**FUSIP1 (FUS interacting protein (Serine/arginine-rich) 1) in Bos taurus**

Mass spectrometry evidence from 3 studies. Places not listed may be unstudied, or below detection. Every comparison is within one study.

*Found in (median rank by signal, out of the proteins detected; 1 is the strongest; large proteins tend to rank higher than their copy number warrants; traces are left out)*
anterior pituitary — no. 920 of 3800 (1 study)
cumulus cells — no. 820 of 2100 (1 study)
testis — no. 2400 of 4400 (1 study)